Title: Dihydroxyquinoline

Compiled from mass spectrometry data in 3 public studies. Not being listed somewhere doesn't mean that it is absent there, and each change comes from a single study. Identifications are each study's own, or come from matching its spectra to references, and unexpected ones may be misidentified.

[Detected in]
* blood plasma (Homo sapiens); 1 study
* feces (Homo sapiens); 1 study

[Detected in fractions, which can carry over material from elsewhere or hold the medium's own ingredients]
* cultured cells, ethyl acetate extract of culture broth (Escherichia coli); 1 study

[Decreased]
* age 2 months vs birth — feces of infants and young children — 3.6x (n=40)